**bdp-3 (Bromodomain protein-3) in Neurospora crassa**

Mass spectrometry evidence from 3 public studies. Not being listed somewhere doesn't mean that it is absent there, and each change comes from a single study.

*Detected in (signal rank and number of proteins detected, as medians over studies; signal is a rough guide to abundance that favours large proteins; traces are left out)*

* conidia  no. 310 of 3600 (1 study)
* mycelium  no. 800 of 3600 (1 study)
* cultured cells  no. 1100 of 3200 (2 studies, 1000 to 1200)